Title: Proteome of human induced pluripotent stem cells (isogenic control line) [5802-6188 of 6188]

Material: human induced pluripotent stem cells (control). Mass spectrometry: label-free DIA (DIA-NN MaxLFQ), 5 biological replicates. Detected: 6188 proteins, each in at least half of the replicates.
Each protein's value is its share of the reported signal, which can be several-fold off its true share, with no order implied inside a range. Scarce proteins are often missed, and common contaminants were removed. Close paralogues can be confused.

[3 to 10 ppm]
ABAT [P80404]
ABCC10 [Q5T3U5]
ABCG2 [Q9UNQ0]
ABHD18 [Q0P651]
ADAMTS19 [Q8TE59]
ADCY9 [O60503]
ADGRG7 [Q96K78]
ADGRL1 [O94910]
AFG1L [Q8WV93]
AFG2B [Q9BVQ7]
AGAP1 [Q9UPQ3]
AGAP3 [Q96P47]
AGGF1 [Q8N302]
AKAP11 [Q9UKA4]
ANKMY2 [Q8IV38]
ANKRD13A [Q8IZ07]
ARHGEF19 [Q8IW93]
ATAD5 [Q96QE3]
ATG13 [O75143]
ATM [Q13315]
ATP7B [P35670]
BLOC1S3 [Q6QNY0]
BLTP2 [Q14667]
BTD [P43251]
C12orf57 [Q99622]
C1orf52 [Q8N6N3]
C5orf22 [Q49AR2]
CABIN1 [Q9Y6J0]
CAMSAP2 [Q08AD1]
CAPN6 [Q9Y6Q1]
CARMIL2 [Q6F5E8]
CARNMT1 [Q8N4J0]
CASP8AP2 [Q9UKL3]
CASTOR2 [A6NHX0]
CCDC28A [Q8IWP9]
CCPG1 [Q9ULG6]
CDC40 [O60508]
CDK5RAP2 [Q96SN8]
CDKL5 [O76039]
CDR2 [Q01850]
CEP350 [Q5VT06]
CHD3 [Q12873]
CHST12 [Q9NRB3]
CISD3 [P0C7P0]
CLEC16A [Q2KHT3]
CNOT11 [Q9UKZ1]
COMMD8 [Q9NX08]
COQ9 [O75208]
CPNE2 [Q96FN4]
CREB3L2 [Q70SY1]
DAB2IP [Q5VWQ8]
DCAF11 [Q8TEB1]
DEPDC1B [Q8WUY9]
DHX35 [Q9H5Z1]
DNAAF2 [Q9NVR5]
DNAJC25 [Q9H1X3]
DPAGT1 [Q9H3H5]
DRAP1 [Q14919]
DUS3L [Q96G46]
DYM [Q7RTS9]
EEF2K [O00418]
EFEMP1 [Q12805]
EGLN1 [Q9GZT9]
ENDOD1 [O94919]
EPHB2 [P29323]
EPHB3 [P54753]
ERBB3 [P21860]
ERCC4 [Q92889]
FAM193A [P78312]
FASTK [Q14296]
FBXL15 [Q9H469]
FBXL18 [Q96ME1]
FBXL19 [Q6PCT2]
FBXO7 [Q9Y3I1]
FGD1 [P98174]
FKBP14 [Q9NWM8]
FNTB [P49356]
FOXN3 [O00409]
FRYL [O94915]
FUT10 [Q6P4F1]
FYN [P06241]
GAB1 [Q13480]
GALE [Q14376]
GCFC2 [P16383]
GGA3 [Q9NZ52]
GMIP [Q9P107]
GNE [Q9Y223]
GPN1 [Q9HCN4]
GPR180 [Q86V85]
GSDME [O60443]
HAPLN3 [Q96S86]
HAUS3 [Q68CZ6]
HID1 [Q8IV36]
HS6ST2 [Q96MM7]
HTRA1 [Q92743]
IFRD1 [O00458]
IFT74 [Q96LB3]
IGLON5 [A6NGN9]
IL4R [P24394]
IL6ST [P40189]
IMPACT [Q9P2X3]
ING3 [Q9NXR8]
IRF6 [O14896]
IRS4 [O14654]
ITPKC [Q96DU7]
JAM3 [Q9BX67]
JMJD6 [Q6NYC1]
KAT5 [Q92993]
KCTD10 [Q9H3F6]
KDM2A [Q9Y2K7]
KDM4A [O75164]
KIF13A [Q9H1H9]
KIF18A [Q8NI77]
KIF1B [O60333]
KIF1C [O43896]
KIF3C [O14782]
KIF7 [Q2M1P5]
KLHDC7A [Q5VTJ3]
KMT2C [Q8NEZ4]
LENG1 [Q96BZ8]
LGR4 [Q9BXB1]
LRRC14 [Q15048]
LRRC57 [Q8N9N7]
LRRFIP2 [Q9Y608]
LTBP1 [Q14766]
LZTS2 [Q9BRK4]
MAGED4 [Q96JG8]
MAN2A2 [P49641]
MANEA [Q5SRI9]
MAP3K1 [Q13233]
MAP3K20 [Q9NYL2]
MBTD1 [Q05BQ5]
MBTPS1 [Q14703]
MCF2L [O15068]
MCM10 [Q7L590]
METTL8 [Q9H825]
MPDU1 [O75352]
MPPE1 [Q53F39]
MRGPRF [Q96AM1]
MRTFA [Q969V6]
MT-ND5 [P03915]
MTMR10 [Q9NXD2]
MTMR14 [Q8NCE2]
MTMR3 [Q13615]
MVB12B [Q9H7P6]
NBEA [Q8NFP9]
NCBP3 [Q53F19]
NFAT5 [O94916]
NFKB2 [Q00653]
NINL [Q9Y2I6]
NRDE2 [Q9H7Z3]
NUB1 [Q9Y5A7]
NUDT14 [O95848]
OPTN [Q96CV9]
OSBPL1A [Q9BXW6]
OSBPL3 [Q9H4L5]
OXLD1 [Q5BKU9]
PACS1 [Q6VY07]
PCDH7 [O60245]
PDCD4 [Q53EL6]
PDSS1 [Q5T2R2]
PDXP [Q96GD0]
PEDS1 [A5PLL7]
PJA1 [Q8NG27]
PJA2 [O43164]
PLEKHA3 [Q9HB20]
PLPPR3 [Q6T4P5]
PNPLA8 [Q9NP80]
POC1A [Q8NBT0]
POLG2 [Q9UHN1]
PPP1R9A [Q9ULJ8]
PPTC7 [Q8NI37]
PRDM15 [P57071]
PRUNE1 [Q86TP1]
PRUNE2 [Q8WUY3]
PTRH1 [Q86Y79]
PUSL1 [Q8N0Z8]
RAB24 [Q969Q5]
RABEP1 [Q15276]
RANBP10 [Q6VN20]
RASA2 [Q15283]
RASSF3 [Q86WH2]
RBAK [Q9NYW8]
RFTN1 [Q14699]
RIPK4 [P57078]
RIT1 [Q92963]
RNF14 [Q9UBS8]
RNF168 [Q8IYW5]
RNF25 [Q96BH1]
RPF1 [Q9H9Y2]
RSAD1 [Q9HA92]
RSF1 [Q96T23]
RSPRY1 [Q96DX4]
S100A4 [P26447]
SARM1 [Q6SZW1]
SASS6 [Q6UVJ0]
SAV1 [Q9H4B6]
SCD5 [Q86SK9]
SDHC [Q99643]
SETD5 [Q9C0A6]
SGSH [P51688]
SHFL [Q9NUL5]
SLC25A17 [O43808]
SLC4A11 [Q8NBS3]
SLC5A3 [P53794]
SMAP [O00193]
SMARCA1 [P28370]
SMARCAL1 [Q9NZC9]
SMC5 [Q8IY18]
SMPD1 [P17405]
SNAPC4 [Q5SXM2]
SNRNP27 [Q8WVK2]
SNRPA [P09012]
SRF [P11831]
SS18L2 [Q9UHA2]
STK10 [O94804]
SYN1 [P17600]
TACSTD2 [P09758]
TAF1B [Q53T94]
TAF2 [Q6P1X5]
TANC1 [Q9C0D5]
TARS3 [A2RTX5]
TBC1D2B [Q9UPU7]
TBC1D9B [Q66K14]
TBCK [Q8TEA7]
TC2N [Q8N9U0]
TECPR2 [O15040]
TENT4B [Q8NDF8]
TENT5B [Q96A09]
THAP10 [Q9P2Z0]
THEMIS2 [Q5TEJ8]
TMEM167A [Q8TBQ9]
TMEM186 [Q96B77]
TMEM30B [Q3MIR4]
TMEM39A [Q9NV64]
TMEM94 [Q12767]
TOPORS [Q9NS56]
TOR2A [Q5JU69]
TPCN1 [Q9ULQ1]
TRAF7 [Q6Q0C0]
TRAM2 [Q15035]
TRAPPC5 [Q8IUR0]
TRIM37 [O94972]
TRIT1 [Q9H3H1]
TRPM7 [Q96QT4]
TSPYL5 [Q86VY4]
TTC21B [Q7Z4L5]
UBAC1 [Q9BSL1]
UBE2L6 [O14933]
UBR3 [Q6ZT12]
UBTD2 [Q8WUN7]
UGGT2 [Q9NYU1]
ULK3 [Q6PHR2]
USP1 [O94782]
USP13 [Q92995]
USP34 [Q70CQ2]
USP43 [Q70EL4]
USP44 [Q9H0E7]
VGF [O15240]
VPS35L [Q7Z3J2]
VPS37A [Q8NEZ2]
VPS50 [Q96JG6]
VPS54 [Q9P1Q0]
WASH6P [Q9NQA3]
WDR46 [O15213]
WNT5B [Q9H1J7]
YAE1 [Q9NRH1]
ZBTB33 [Q86T24]
ZCRB1 [Q8TBF4]
ZDHHC16 [Q969W1]
ZFAND5 [O76080]
ZFP62 [Q8NB50]
ZIK1 [Q3SY52]
ZMYM1 [Q5SVZ6]
ZNF184 [Q99676]
ZNF324B [Q6AW86]
ZNF501 [Q96CX3]
ZNF512B [Q96KM6]
ZNF560 [Q96MR9]
ZNF615 [Q8N8J6]
ZNF652 [Q9Y2D9]
ZNF66 [Q6ZN08]
ZNF687 [Q8N1G0]
ZNF71 [Q9NQZ8]
ZNF805 [Q5CZA5]
ZSCAN25 [Q6NSZ9]
ZSCAN31 [Q96LW9]
ZWINT [O95229]
ZYG11B [Q9C0D3]

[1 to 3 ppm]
ABL2 [P42684]
AKT1 [P31749]
ANGPTL2 [Q9UKU9]
ANKIB1 [Q9P2G1]
ANKRD26 [Q9UPS8]
ANKRD33B [A6NCL7]
AP5B1 [Q2VPB7]
ARNT [P27540]
ASAP1 [Q9ULH1]
ATG4B [Q9Y4P1]
BPGM [P07738]
BRIP1 [Q9BX63]
C15orf39 [Q6ZRI6]
CBFA2T2 [O43439]
CCDC120 [Q96HB5]
CCDC186 [Q7Z3E2]
CEP120 [Q8N960]
CHUK [O15111]
CRYBG2 [Q8N1P7]
CSNK1G3 [Q9Y6M4]
DEPTOR [Q8TB45]
DOCK1 [Q14185]
EIF4E3 [Q8N5X7]
FAM117B [Q6P1L5]
FAM210B [Q96KR6]
FAM83G [A6ND36]
FERMT1 [Q9BQL6]
FOXJ3 [Q9UPW0]
GSTM2 [P28161]
HCN4 [Q9Y3Q4]
HPS5 [Q9UPZ3]
KANSL1 [Q7Z3B3]
KLC3 [Q6P597]
LETMD1 [Q6P1Q0]
LRIF1 [Q5T3J3]
LRP11 [Q86VZ4]
MARCHF7 [Q9H992]
MARK4 [Q96L34]
MIDEAS [Q6PJG2]
MYCN [P04198]
NEK7 [Q8TDX7]
NHSL2 [Q5HYW2]
NR6A1 [Q15406]
OBI1 [Q5W0B1]
PELI2 [Q9HAT8]
PFKFB3 [Q16875]
PGAM2 [P15259]
PIAS3 [Q9Y6X2]
PRDM5 [Q9NQX1]
RASSF8 [Q8NHQ8]
REPS2 [Q8NFH8]
RGP1 [Q92546]
RILPL1 [Q5EBL4]
RNF169 [Q8NCN4]
RTN1 [Q16799]
SACS [Q9NZJ4]
SCAI [Q8N9R8]
SDHD [O14521]
SEMA5B [Q9P283]
SEPTIN5 [Q99719]
SETMAR [Q53H47]
SH2D4A [Q9H788]
SIRPA/SIRPB1 [P78324]
SLITRK4 [Q8IW52]
SLITRK5 [O94991]
SLX4IP [Q5VYV7]
SOWAHC [Q53LP3]
SPAST [Q9UBP0]
SUFU [Q9UMX1]
TCTN2 [Q96GX1]
TMCO6 [Q96DC7]
TMEM223 [A0PJW6]
TMEM64 [Q6YI46]
USP46 [P62068]
ZBTB46 [Q86UZ6]
ZBTB9 [Q96C00]
ZGRF1 [Q86YA3]
ZNF114 [Q8NC26]
ZNF302 [Q9NR11]
ZNF446 [Q9NWS9]
ZNF507 [Q8TCN5]
ZNF555 [Q8NEP9]
ZNF564 [Q8TBZ8]
ZNF614 [Q8N883]
ZNF616 [Q08AN1]
ZNF624 [Q9P2J8]
ZNF672 [Q499Z4]
ZNF721 [Q8TF20]
ZSWIM8 [A7E2V4]

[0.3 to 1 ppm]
ANTXR2 [P58335]
ARL13B [Q3SXY8]
ATXN7L3 [Q14CW9]
C6orf89 [Q6UWU4]
EPHA7 [Q15375]
NETO2 [Q8NC67]
PPP1R26 [Q5T8A7]
UPF3A [Q9H1J1]
ZKSCAN4 [Q969J2]